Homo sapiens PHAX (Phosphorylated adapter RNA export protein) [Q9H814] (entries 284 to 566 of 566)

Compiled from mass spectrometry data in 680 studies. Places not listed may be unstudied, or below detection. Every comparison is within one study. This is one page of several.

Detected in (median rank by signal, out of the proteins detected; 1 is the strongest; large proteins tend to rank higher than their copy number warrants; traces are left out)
HCT116 cells — rank 3300 of 6700 (17 studies, middle half 2300 to 4000)
A549 cells (Homo sapiens with Severe acute respiratory syndrome coronavirus 2) — rank 2700 of 4500 (3 studies, 1500 to 3100)
HMC3 cells — rank 3600 of 8100 (2 studies, 2900 to 4400)
medulloblastoma — rank 3600 of 7700 (2 studies, 2400 to 4800)
LP-1 cells — rank 3700 of 8100 (1 study)
colon — rank 2800 of 4800 (1 study)
RCC4 cells — rank 3300 of 6300 (1 study)
bone marrow plasma cells — rank 2900 of 4900 (2 studies, 2600 to 3200)
pancreatic cancer cells — rank 3400 of 7000 (2 studies, 2700 to 4200)
dental pulp stem cells — rank 2700 of 4400 (1 study)
cardiac endothelial cells — rank 3800 of 8400 (1 study)
UT-7 cells — rank 3200 of 5900 (1 study)
VL-17A cells — rank 3200 of 6100 (1 study)
HL-60 cells — rank 3100 of 5700 (3 studies, 2700 to 4000)
BT-20 cells — rank 3200 of 6000 (2 studies, 2600 to 3800)
OE33 cells — rank 3100 of 5500 (1 study)
cerebellum — rank 2600 of 3900 (1 study)
HFF-1 cells — rank 3500 of 7200 (2 studies, 2900 to 4200)
luminal progenitor cells — rank 3200 of 5800 (1 study)
451Lu cells — rank 2600 of 4000 (1 study)
KYSE-270 cells — rank 3800 of 8300 (1 study)
MRC-5 cells (Homo sapiens with Simian adenovirus Y25 with Severe acute respiratory syndrome coronavirus 2) — rank 3200 of 5900 (1 study)
kidney tubular epithelial cells — rank 4000 of 9200 (1 study)
T2 cells — rank 2900 of 4700 (1 study)
Calu-3 cells (Homo sapiens with Severe acute respiratory syndrome coronavirus 2) — rank 3600 of 7400 (3 studies, 2400 to 4800)
pancreatic neuroendocrine neoplasm — rank 3500 of 7000 (1 study)
Huh7 cells — rank 3700 of 7500 (8 studies, middle half 3500 to 4500)
dermal microvascular endothelial cells — rank 3500 of 6700 (2 studies, 3100 to 3800)
Capan-2 cells — rank 3000 of 4900 (1 study)
blood outgrowth endothelial cells — rank 3900 of 8300 (1 study)
OCI-AML5 cells — rank 3300 of 5900 (1 study)
foreskin fibroblasts — rank 3600 of 7200 (1 study)
gastric cancer cell lines — rank 3700 of 7500 (1 study)
ERα-CALUX cells — rank 2900 of 4700 (1 study)
differentiated neural progenitor cells — rank 3300 of 5900 (1 study)
MelJuSo cells — rank 3500 of 6700 (1 study)
LNCaP AI cells — rank 3500 of 6700 (1 study)
lung — rank 4200 of 9800 (2 studies, 4200 to 4300)
SK-MEL-239 cells — rank 2900 of 4700 (1 study)
bone marrow mesenchymal stromal cells — rank 3300 of 5800 (1 study)
Kasumi-1 cells — rank 3100 of 5200 (2 studies, 2900 to 3300)
HFFF-TERT fibroblasts — rank 3600 of 6900 (2 studies, 3200 to 4000)
iPSC-derived dopaminergic neurons — rank 4000 of 8800 (1 study)
mesenchymal stem cells — rank 3600 of 6900 (2 studies, 3200 to 3900)
HFFF-TERT fibroblasts (Homo sapiens with human cytomegalovirus) — rank 3300 of 5800 (1 study)
soleus muscle — rank 3300 of 5800 (1 study)
liver endothelial cells — rank 4000 of 8400 (1 study)
HD-MB03 cells — rank 2900 of 4300 (2 studies, 2400 to 3300)
NCI-H292 cells — rank 3400 of 6000 (1 study)
Huh7 cells (Homo sapiens with MERS coronavirus) — rank 3600 of 6900 (1 study)
prostate cancer organoids — rank 3700 of 7100 (1 study)
skin fibroblasts — rank 3700 of 7300 (2 studies, 3600 to 3900)
U937 cells — rank 3500 of 6400 (3 studies, 2000 to 4000)
cortical organoids — rank 3200 of 5500 (2 studies)
A1847 cells — rank 2900 of 4400 (1 study)
keratinocytes — rank 3000 of 4600 (2 studies, 2600 to 3300)
HFFF-TERT fibroblasts (Homo sapiens with Vaccinia virus) — rank 3700 of 6900 (2 studies, 3300 to 4000)
peripheral blood mononuclear cells — rank 3400 of 6100 (4 studies, 2600 to 4000)
HCC1937 cells — rank 2800 of 4100 (1 study)
metastatic pancreatic ductal adenocarcinoma tumor — rank 3700 of 7000 (1 study)
HepG2 cells — rank 3900 of 7700 (13 studies, middle half 3100 to 4100)
RS4;11 cells — rank 3400 of 5800 (1 study)
Caco-2 cells (Homo sapiens with Severe acute respiratory syndrome coronavirus 2) — rank 3200 of 5200 (3 studies, 2200 to 4600)
SaOS-2 cells — rank 3300 of 5400 (2 studies, 2100 to 4400)
iPSC-derived neural cells — rank 4000 of 8300 (1 study)
iPSC-derived astrocytes (Homo sapiens with JC polyomavirus) — rank 3900 of 7600 (1 study)
liver sinusoidal endothelial cells — rank 3700 of 6800 (1 study)
PLB-985 cells — rank 3400 of 5900 (1 study)
memory T cells — rank 3300 of 5500 (1 study)
JJN-3 cells — rank 4100 of 8400 (1 study)
EOL-1 cells — rank 3400 of 5900 (1 study)
iPSC-derived retinal pigment epithelium — rank 3900 of 7600 (1 study)
H460 cells — rank 3100 of 4800 (2 studies, 1700 to 4600)
293T cells — rank 3900 of 7600 (1 study)
testis — rank 3400 of 5700 (1 study)
Panc 10.05 cells — rank 3400 of 5500 (1 study)
MM6 cells — rank 3500 of 5900 (1 study)
NT2-D1 cells — rank 3200 of 4800 (1 study)
skin tumor — rank 3700 of 6500 (1 study)
293T cells (Homo sapiens with Severe acute respiratory syndrome coronavirus 2) — rank 4000 of 7600 (1 study)
THP-1 macrophages — rank 3400 of 5500 (4 studies, 3100 to 3900)
oral squamous cell carcinoma — rank 3100 of 4600 (1 study)
fibroblasts (Homo sapiens with Murine respirovirus) — rank 4000 of 7300 (1 study)
NCI-H660 cells — rank 4600 of 9500 (1 study)
A549 cells (Homo sapiens with Human adenovirus C serotype 5) — rank 3500 of 5600 (1 study)
PSN1 cells — rank 4400 of 8900 (1 study)
breast tumor — rank 3300 of 4900 (1 study)
naive T cells — rank 3500 of 5400 (1 study)
dermal lymphatic endothelial cells — rank 3200 of 4600 (1 study)
granulosa cells — rank 3600 of 5700 (1 study)
dermal fibroblasts — rank 3600 of 5800 (4 studies, 970 to 4000)
CD8+ CAR-T cells — rank 3800 of 6400 (1 study)
ovarian tumor — rank 4300 of 8100 (2 studies, 4000 to 4600)
ARPE-19 cells — rank 4400 of 8300 (1 study)
osteoblasts — rank 4000 of 7100 (1 study)
OV231 cells — rank 4100 of 7200 (1 study)
Mono-Mac-6 cells — rank 3700 of 6000 (1 study)
NCI-H23 cells — rank 3800 of 6100 (2 studies, 1800 to 5700)
liver spheroids — rank 3700 of 5900 (1 study)
fibroblasts (Homo sapiens with human cytomegalovirus) — rank 3900 of 6600 (1 study)
ME-1 cells — rank 3700 of 5800 (1 study)
SKM-1 cells — rank 3800 of 6000 (1 study)
HFF-1 cells (Homo sapiens with Human betaherpesvirus 5) — rank 3500 of 5100 (1 study)
colorectal tumor — rank 4900 of 10000 (1 study)
COR-L24 cells — rank 4500 of 8500 (1 study)
glioblastoma cells — rank 4100 of 6800 (4 studies, 2300 to 5000)
PL-21 cells — rank 3700 of 5700 (1 study)
HFFF-TERT fibroblasts (Homo sapiens with Human betaherpesvirus 5) — rank 4100 of 7000 (2 studies, 4000 to 4200)
iPSC-derived astrocytes — rank 4100 of 6900 (2 studies, 4000 to 4300)
LGG275 astrocytoma cells — rank 3600 of 5300 (1 study)
SD-1 cells — rank 3800 of 5700 (1 study)
induced neurons — rank 4400 of 7600 (3 studies, 2700 to 5200)
Calu-3 cells — rank 4300 of 7400 (2 studies, 3600 to 5000)
Huh7 cells (Homo sapiens with Severe acute respiratory syndrome coronavirus 2) — rank 4400 of 7600 (1 study)
U1 cells (Homo sapiens with Human immunodeficiency virus 1) — rank 4000 of 6400 (1 study)
iPSC-derived microglia — rank 4100 of 6500 (1 study)
TT cells — rank 4600 of 8100 (1 study)
low-grade serous ovarian carcinoma cell lines — rank 3800 of 5500 (1 study)
germinal vesicle oocytes — rank 4000 of 6000 (1 study)
ML-2 cells — rank 3900 of 5800 (1 study)
NCI-H1568 cells — rank 4300 of 7200 (1 study)
skin organoid epidermis — rank 4300 of 7100 (1 study)
patient-derived tumoroids — rank 4200 of 6600 (1 study)
HEL92.1.7 cells — rank 4000 of 5800 (1 study)
NB4 cells — rank 4100 of 6000 (1 study)
GP2d cells — rank 4300 of 6700 (1 study)
QBI-293 cells — rank 4400 of 7000 (1 study)
OECM-1 cells — rank 4300 of 6700 (1 study)
pancreas — rank 4200 of 6200 (1 study)
pancreatic islets — rank 4400 of 6900 (1 study)
TEX cells — rank 4400 of 6800 (1 study)
microglia — rank 4500 of 7200 (1 study)
exocrine pancreas — rank 4400 of 6700 (1 study)
CD34+ hematopoietic stem/progenitor cells — rank 4500 of 7000 (1 study)
Ewing sarcoma cells — rank 4600 of 7300 (1 study)
midbrain organoids — rank 4400 of 6300 (1 study)
choroid plexus organoids — rank 4400 of 6300 (1 study)
hepatic stellate cells — rank 4400 of 6400 (1 study)
breast — rank 5100 of 7300 (1 study)
D283 Med cells — rank 6000 of 9600 (1 study)

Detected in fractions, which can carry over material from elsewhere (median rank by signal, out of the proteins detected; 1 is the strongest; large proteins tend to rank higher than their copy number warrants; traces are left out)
Huh7 cells, cytoplasm — rank 660 of 5700 (1 study)
HEK293T cells, microsomes — rank 940 of 6400 (1 study)
U2OS cells, nucleus — rank 780 of 3100 (1 study)
fibroblasts, cytosol — rank 1600 of 6100 (1 study)
fibroblasts, cytosol (Homo sapiens with Murine respirovirus) — rank 1600 of 5900 (1 study)
IMR-90 cells, soluble fraction — rank 1900 of 7100 (1 study)

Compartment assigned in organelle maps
cytosol — U2OS cells, HEK293 cells, SGBS adipocytes, CFBE41o- cells, A549 cells
nucleus — NCI-H1568 cells, NCI-H1975 cells, NCI-H727 cells, SGBS preadipocytes

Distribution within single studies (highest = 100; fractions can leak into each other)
autonomic ganglia cancer cell lines 100, haematopoietic and lymphoid cancer cell lines 96, endometrium cancer cell lines 74, soft tissue cancer cell lines 67, down to biliary tract cancer cell lines 28
BT-549 cells 100, HCC1937 cells 90, HCC1569 cells 82, HCC1954 cells 81, down to HCC70 cells 56
SIG-M5 cells 100, UT-7 cells 72, OCI-AML3 cells 71, OCI-AML5 cells 67, down to SET-2 cells 21
HLE cells 100, HLF cells 76, HuH-1 cells 75, PH5CH hepatocytes 71, down to HepG2 cells 30
SK-MEL-2 cells 100, BLM cells 82, SK-MEL-147 cells 78, LPS141 cells 68, down to K562 cells 32
PANC-1 cells 100, MIA PaCa-2 cells 67, HPAC cells 65, AsPC-1 cells 51, down to Panc 10.05 cells 28
HLE cells 100, PH5CH-LTm cells 88, PH5CM-LTb1 cells 76, HLF cells 75, down to HepG2 cells 30
fractions of HEK293T cells: microsomes 100, whole 93, REEP5-positive ER membrane vesicles 37

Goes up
human A549 cells; NS1 G184R vs NS1 G184 virus (dsRNA-binding mutant, F103/M106 background): 2.1× (n=6)
human BT-549 breast cancer cells vs human MCF-10A breast epithelial cells; BT-549 triple-negative breast cancer cells vs non-tumorigenic MCF-10A cells: 2× (n=9)
human HEK293 cells; MVO26630 (AEP inhibitor, 24 h) vs untreated: 1.6× (n=3)
human induced pluripotent stem cells 201B7 vs human dermal fibroblasts HDF1388 in culture; iPSC 201B7 vs parental dermal fibroblasts: 1.8× (n=3)
human K029A melanoma cells; chronic BRAF-inhibitor resistant vs parental, both DMSO-treated: 1.5× (n=3)
liver tissue from patients with hepatocellular carcinoma; hepatocellular carcinoma tumor vs adjacent non-tumor tissue: 2.4× (n=124)
liver tissue of hepatocellular carcinoma patients; hepatocellular carcinoma tumor vs matched adjacent non-tumor tissue: 3.3× (n=8)
human PaTu-8902 pancreatic cancer cells; 5 uM brequinar (7 days) vs DMSO: 1.7× (n=3)
human induced pluripotent stem cell-derived retinal pigment epithelium monolayers; 48 h after enzymatic dissociation vs undissociated monolayer: 1.4× (n=3)

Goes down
human 1BR3-hTERT immortalized fibroblasts; 6 Gy irradiation (48 h) vs untreated, in PBRM1 knockout cells: 1.7× (n=2)
human 22Rv1 prostate cancer cells; PeS-9 (4 µM, 48 h) vs DMSO vehicle: 1.8× (n=3)
human A673 Ewing sarcoma cells with doxycycline-inducible EWSR1-FLI1 shRNA; doxycycline-induced EWSR1-FLI1 knockdown vs untreated: 1.6× (n=3)
brain organoids derived from human induced pluripotent stem cells; prototypic OROV BeAn infection vs mock: 1.5× (n=3)
human BxPC-3 pancreatic ductal adenocarcinoma cells; RS-35d (20 µM, 24 h) vs DMSO vehicle: 4.3× (n=3)
human CHLA-25 Ewing sarcoma cells with doxycycline-inducible EWSR1-ERG shRNA; doxycycline-induced EWSR1-ERG knockdown vs untreated: 2× (n=3)
10-week cortical organoids differentiated from human induced pluripotent stem cells vs human induced pluripotent stem cells (UCLiOO017-A-1 line); cortical organoids (IDMA medium) vs undifferentiated iPSCs: 2.6× (n=3)
10-week cortical organoids differentiated from human induced pluripotent stem cells vs human induced pluripotent stem cells (UCLiOO017-A-1 line); cortical organoids (BrainPhys medium) vs undifferentiated iPSCs: 17× (n=3)
normal human dermal fibroblasts cultured in vitro; conversion into adipocyte-like cells vs non-converted fibroblasts: quantified only in Fibroblasts (n=6)
adipocytes differentiated in culture from stromal vascular fraction cells of human subcutaneous adipose tissue; rosiglitazone vs solvent control: 1.5× (n=7)
embryoid bodies differentiated from human HS980 embryonic stem cells vs human HS980 embryonic stem cells; embryoid body differentiation vs undifferentiated stem cells: 1.7× (n=3)
human EW-3 Ewing sarcoma cells with doxycycline-inducible EWSR1-ERG shRNA; doxycycline-induced EWSR1-ERG knockdown vs untreated: 2× (n=3)
human gingival fibroblasts cultured in vitro; HSV-1 infection 36 h vs 0 h: 1.7× (n=3)
human gingival fibroblasts cultured in vitro; HSV-1 infection 48 h vs 0 h: 1.7× (n=3)
human gingival fibroblasts cultured in vitro; HSV-1 infection 72 h vs 0 h: 1.9× (n=3)
patient-derived GNS166 glioma stem cells cultured as adherent neural stem cell cultures; 5 µM FRB44 vs untreated: 1.6× (n=4)
human HCC827 lung adenocarcinoma cells; gefitinib-resistant HCC827/GR vs parental HCC827: 1.5× (n=3)
human HEK293T cells; cPDS vs untreated: 1.5× (n=5)
AIFM1 complex size-exclusion fractions (100-200 kDa) of lysates from human HEK293T cells; AIFM1 knockout vs wild type: quantified only in Wild type (n=4)
human HT29 colorectal cancer cells; PHD2 and GSTP1 double knockout vs control: 1.6× (n=3)
human hTERT RPE-1 retinal pigment epithelial cells; ionizing radiation-induced senescence vs proliferating cells: 2.3× (n=4)
proliferative early-passage human IMR90 lung fibroblasts; Inflachromene (5 days) vs untreated: 1.7× (n=3)
proliferative early-passage human IMR90 lung fibroblasts; serum starvation (0.01% FBS, 1 day) vs complete medium: 1.7× (n=3)
induced hepatocytes differentiated from human iPSCs in culture vs human induced pluripotent stem cells; induced hepatocytes vs iPSCs, both control: 2.8× (n=5)
human hiPSC-derived Ngn2-induced neurons vs human hiPSCs; Ngn2-induced neurons (18 days) vs hiPSCs: 4.8× (n=2)
H9 human embryonic stem cells differentiating into induced neurons by NGN2 induction; day 6 vs day 0 of neuronal differentiation: 1.4× (n=2)
H9 human embryonic stem cells differentiating into induced neurons by NGN2 induction; day 8 vs day 0 of neuronal differentiation: 1.6× (n=2)
H9 human embryonic stem cells differentiating into induced neurons by NGN2 induction; day 10 vs day 0 of neuronal differentiation: 1.6× (n=2)
H9 human embryonic stem cells differentiating into induced neurons by NGN2 induction; day 12 vs day 0 of neuronal differentiation: 1.6× (n=2)
day-12 induced neurons derived from human H9 embryonic stem cells; ATG12 knockout vs wild type: 1.5× (n=3)
human iPSC-derived cells carrying doxycycline-inducible NGN2, cultured feeder-free; day 7 of neuronal induction vs undifferentiated iPSCs: 2.5× (n=3)
human iPSC-derived cells carrying doxycycline-inducible NGN2, cultured feeder-free; day 14 of neuronal induction vs undifferentiated iPSCs: 3.8× (n=3)
human iPSC-derived cardiomyocytes; day 60 vs day 5 of maturation, cTnC D65A mutant: quantified only in D65A day 5 (n=3)
human induced pluripotent stem cells differentiated into keratinocytes in culture; day 17 of differentiation vs day 0: 2.2× (n=5)
human KOLF2.1J iPSCs differentiated into neurons in culture; day 3 of neuronal differentiation vs undifferentiated iPSCs: 1.8× (n=5)
human KOLF2.1J iPSCs differentiated into neurons in culture; day 7 of neuronal differentiation vs undifferentiated iPSCs: 2.1× (n=5)
human KOLF2.1J iPSCs differentiated into neurons in culture; day 10 of neuronal differentiation vs undifferentiated iPSCs: 2× (n=5)
human KOLF2.1J iPSCs differentiated into neurons in culture; day 14 of neuronal differentiation vs undifferentiated iPSCs: 2.4× (n=5); this study has 2 more such comparisons
human NGN3-inducible iPSC-derived neurons (NGN3m line) differentiated in culture; day 5 vs day 0 of doxycycline-induced NGN3 differentiation: 2.9× (n=3)
human NGN3-inducible iPSC-derived neurons (NGN3m line) differentiated in culture; day 5 vs day 3 of doxycycline-induced NGN3 differentiation: 2.9× (n=3)
human Ff-I01 iPSCs differentiated into hepatocyte-like cells in 2D culture; day 7 of differentiation vs day 0 iPSCs: 1.7× (n=3)
human Ff-I01 iPSCs differentiated into hepatocyte-like cells in 2D culture; day 9 of differentiation vs day 0 iPSCs: 2× (n=3)
human Ff-I01 iPSCs differentiated into hepatocyte-like cells in 2D culture; day 11 of differentiation vs day 0 iPSCs: 2.6× (n=3)
human Ff-I01 iPSCs differentiated into hepatocyte-like cells in 2D culture; day 13 of differentiation vs day 0 iPSCs: 3.8× (n=3); this study has 2 more such comparisons
human K562 cells with SNORD98 gene inactivated; PMA vs untreated, in SNORD98-inactivated cells: 1.6× (n=4)
human K562 cells with SNORD91A gene inactivated; PMA vs untreated, in SNORD91A-inactivated cells: 1.7× (n=4)
immortalized human KM155C25 skeletal muscle satellite cells; differentiation day 3 (72 h) vs proliferating myoblasts (day -1): 1.4× (n=3)
immortalized human KM155C25 skeletal muscle satellite cells; differentiation day 4 (96 h) vs proliferating myoblasts (day -1): 1.5× (n=3)
human LM3 hepatocellular carcinoma cells; MALAT1 knockdown vs negative control: 1.5× (n=3)
human LUHMES cells differentiated towards neurons in culture; day 15 of differentiation vs day 0, wild type: 2.2× (n=3)
human MDA-MB-231 breast cancer cells; palbociclib (7 days) vs DMSO, in serum-containing medium: 2.3× (n=2)
human MDA-MB-231 breast cancer cells; palbociclib (7 days) vs DMSO, serum-free medium for the last 24 h: 2× (n=3)
human MHH-ES-1 Ewing sarcoma cells with doxycycline-inducible EWSR1-FLI1 shRNA; doxycycline-induced EWSR1-FLI1 knockdown vs untreated: 1.6× (n=3)
primary human myotubes differentiated in culture from skeletal muscle myoblasts in serum-free medium; day 10 vs day 1 of differentiation, with IGF1: 1.6× (n=4)
pancreatic cells differentiated in vitro from human embryonic stem cell line HUES8; day 59 duct-like organoids vs day 13 pancreatic progenitors: 1.3× (n=3)
human PC3 prostate cancer cells vs human RWPE-1 benign prostate epithelial cells; PC3 prostate cancer cells vs benign RWPE-1 cells, both in MEM: 2.2× (n=3)
human ReNcell neural stem cells differentiated into neurons; day 3 vs day 0 of neuronal induction, 2D culture: 1.5× (n=2)
human ReNcell neural stem cells differentiated into neurons; day 8 vs day 0 of neuronal induction, 2D culture: 1.7× (n=2)
human ReNcell neural stem cells differentiated into neurons; day 18 vs day 0 of neuronal induction, 2D culture: 2× (n=2)
human ReNcell neural stem cells differentiated into neurons; day 3 vs day 0 of neuronal induction, 3D culture: 1.3× (n=2); this study has 2 more such comparisons
in vitro differentiated human SGBS adipocytes; 10 µM TBBPA vs DMSO (8 days): 1.6× (n=4)
human SH-SY5Y neuroblastoma cells; FT671 vs DMSO, undifferentiated: 1.6× (n=3)
human SH-SY5Y neuroblastoma cells; retinoic acid in 10% FBS for 6 days vs undifferentiated: 3.4× (n=3)
human SH-SY5Y neuroblastoma cells; retinoic acid then retinoic acid plus TPA in 10% FBS for 6 days vs undifferentiated: 2.4× (n=3)
human SH-SY5Y neuroblastoma cells; retinoic acid in 3% FBS for 6 days vs undifferentiated: 1.6× (n=3)
human SH-SY5Y neuroblastoma cells; differentiation for 10 days vs undifferentiated, wild type: 1.6× (n=3)
human SUM159 breast cancer cells; MZ1-resistant vs parental: 1.5× (n=4)
human SW1222 colorectal cancer cells; hypoxia vs normoxia, both at pH 6.4: 1.9× (n=3)
human SW620 colorectal cancer cells; oxaliplatin vs untreated, both with OGT knockdown: 7× (n=3)
human THP-1 cells; Semliki Forest virus infection vs mock: 1.7× (n=4)
human WI-38 fibroblast cells; aging vs control: 2.7×

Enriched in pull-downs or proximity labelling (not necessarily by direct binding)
His-tag pull-downs from cultured human cells; His-VAPA pull-down vs His-GFP alone: 2.1× (n=4)
Strep-tag pull-downs from human HEK293 cells; One-STrEP-LGP2 pull-down vs One-STrEP-Cherry pull-down: quantified only in LGP2 bait (n=3)
streptavidin pull-downs of biotinylated proteins from human HEK293 Flp-In T-REx cells expressing FLAG-TurboID constructs; full-length RNPS1-TurboID vs NLS-TurboID control: quantified only in RNPS1 full-length (n=4)
streptavidin pull-downs of biotinylated proteins from human HEK293 Flp-In T-REx cells expressing FLAG-TurboID constructs; RNPS1 RRM-TurboID vs NLS-TurboID control: quantified only in RNPS1 RRM (n=4)
streptavidin pull-downs of biotinylated proteins from human HEK293 Flp-In T-REx cells expressing Myc-UltraID constructs; full-length RNPS1-UltraID vs NLS-UltraID control: quantified only in RNPS1 full-length (n=4)
pull-downs with recombinant AMP-Rlig1 from lysates of human HEK293 Rlig1-knockout cells vs pull-downs with beads alone from lysates of human HEK293 Rlig1-knockout cells; AMP-Rlig1 pull-down vs bead control, menadione-treated cells: 4.4× (n=3)
Strep-Tactin pull-downs from human HEK293T cell lysate; H1.2 pull-down vs empty beads: 27× (n=3)
Strep-tag pull-downs from human HEK293T cell lysate with recombinant H1.2 bait vs Strep-tag pull-downs from human HEK293T cell lysate with no bait protein; H1.2 pull-down vs beads only: quantified only in H1.2 wild-type (n=3)
anti-FLAG pull-downs from human HEK293T cells; FLAG-Nup50 (aa 1-120) pull-down vs empty vector: quantified only in FLAG-Nup50 1-120 (n=3)
anti-Flag pull-downs from human HEK293T cells; Flag-p62 pull-down vs empty vector pull-down: 5.9× (n=3)
anti-FLAG pull-downs from human HEK293T cells expressing dCas9 and a CXCR4-targeting gRNA; MCP-VIRF2-HSF1 pull-down vs unfused MCP pull-down: 2.2× (n=4)
streptavidin pull-downs of biotinylated proteins from human MRC-5/hTERT lung fibroblasts expressing TurboID fusions; IRF9-TurboID vs TurboID-GFP, both with IFN-α2 for 120 min: 5.4× (n=3)
streptavidin bead pull-downs from human ovarian cancer epithelial cell lysate; vA-202 lncRNA pull-down vs beads-only control: quantified only in vA-202 RNA (n=3)
anti-V5 pull-downs from human OVCAR5 ovarian cancer cells; V5-CT45 pull-down vs V5 alone: 3.1× (n=3)
nucleic acid affinity pull-downs from lysates of human THP-1 cells; 5' cap ssRNA vs 5' hydroxyl ssRNA: quantified only in ssRNA-CAP (n=3)
nucleic acid affinity pull-downs from lysates of human THP-1 cells; 5' cap0 ssRNA vs 5' hydroxyl ssRNA: quantified only in ssRNA-CAP0 (n=3)
nucleic acid affinity pull-downs from lysates of human THP-1 cells; 5' cap1 ssRNA vs 5' hydroxyl ssRNA: quantified only in ssRNA-CAP1 (n=3)
nucleic acid affinity pull-downs from lysates of human THP-1 cells; 5' cap0 dsRNA vs 5' hydroxyl dsRNA: 23× (n=4)
BioID proximity-labelled proteins from human T-REx HEK293 cells; NS5 BioID vs negative control: 5× (n=4)
streptavidin pull-downs from human U2OS Flp-In T-REx cells expressing TurboID fusions, induced with tetracycline for 24 h; TurboID-TAp53β pull-down vs TurboID alone: quantified only in TAp53β (n=3)
streptavidin pull-downs from human U2OS Flp-In T-REx cells expressing TurboID fusions, induced with tetracycline for 24 h; TurboID-Δ133p53α pull-down vs TurboID alone: quantified only in Δ133p53α (n=3)
streptavidin pull-downs from human U2OS Flp-In T-REx cells expressing TurboID fusions, induced with tetracycline for 24 h; TurboID-Δ40p53α pull-down vs TurboID alone: quantified only in Δ40p53α (n=3)

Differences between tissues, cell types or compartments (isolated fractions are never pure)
Homo sapiens; fibroblasts vs iPSCs: 1.5× lower (n=3)
Homo sapiens; foreskin fibroblasts vs HS980 embryonic stem cells: 1.6× lower (n=3)
Homo sapiens; HCT116 vs HCT15 cells, both with BSA vehicle: 2.5× lower (n=6)
Homo sapiens; HepG2 cells vs PH5CH hepatocytes: 2.3× lower (n=3)
human neural stem cells; nucleus vs cytosol: 1.5× lower (n=4)
Homo sapiens; RKO cells vs iPSCs: 1.5× lower (n=3)

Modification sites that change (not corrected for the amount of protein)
K112 acetylation (Q9H814): human HAP1 cells; MS-275 (3 µM, 24 h) vs untreated: 1.9× lower (n=3)
K183 acetylation (Q9H814): human HAP1 cells; MS-275 (3 µM, 24 h) vs untreated: 1.6× lower (n=3)
K332 acetylation (Q9H814): human HAP1 cells; MS-275 (3 µM, 6 h) vs untreated: 1.5× higher (n=3)
K332 acetylation (Q9H814): human HAP1 cells; MS-275 (3 µM, 24 h) vs untreated: 2.2× higher (n=3)
S14 phosphorylation (Q9H814): human OVCAR5 ovarian cancer cells; cisplatin for 24 h vs untreated, V5-CT45 cells: 3.5× higher (n=4)
S14 and/or S16 phosphorylation (Q9H814): human 59M ovarian cancer cells; CT45 siRNA vs control siRNA, untreated: 1.8× lower (n=4)
S164 phosphorylation (Q9H814): human BL-2 Burkitt lymphoma cells; 30 min anti-IgM stimulation vs unstimulated, both with DMSO solvent: 2.8× higher (n=2)
S164 phosphorylation (Q9H814): human retinal pigment epithelial cells; USP7 inhibitor (2 h) vs untreated: 2.4× higher (n=3)
S164 phosphorylation (Q9H814): human retinal pigment epithelial cells; USP7 inhibitor (4 h) vs untreated: 2.7× higher (n=2)
S164 phosphorylation (Q9H814): human retinal pigment epithelial cells; okadaic acid vs untreated: 4.2× higher (n=3)
S356 phosphorylation (Q9H814): human U2OS osteosarcoma cells; ionizing irradiation vs untreated, RNA-Bee lysis: 2.3× lower (n=3)
S364 phosphorylation (Q9H814): human OVCAR5 ovarian cancer cells; cisplatin for 24 h vs untreated, V5 control cells: 2.9× higher (n=4)
S364 phosphorylation (Q9H814): human OVCAR5 ovarian cancer cells; cisplatin for 24 h vs untreated, V5-CT45 cells: 3.7× higher (n=4)
S39 phosphorylation (Q9H814): human BL-2 Burkitt lymphoma cells; 30 min anti-IgM stimulation vs unstimulated, both with DMSO solvent: 1.8× lower (n=2)
T168 phosphorylation (Q9H814): human BL-2 Burkitt lymphoma cells; 30 min anti-IgM stimulation vs unstimulated, both with DMSO solvent: 2.2× higher (n=2)
T296 phosphorylation (Q9H814): human OVCAR5 ovarian cancer cells; cisplatin for 24 h vs untreated, V5-CT45 cells: 1.9× lower (n=4)
T349 phosphorylation (Q9H814): human SW-480 colorectal adenocarcinoma cells; LB-100 (4 µM, 12 h) vs untreated: 1.6× lower (n=4)
T349 and/or S350 and/or T353 phosphorylation (Q9H814): human U2OS osteosarcoma cells; ionizing irradiation vs untreated, RNA-Bee lysis: 2.1× lower (n=3)
Y178 phosphorylation (Q9H814): human BL-2 Burkitt lymphoma cells; 30 min anti-IgM stimulation vs unstimulated, both with DMSO solvent: 3.9× higher (n=2)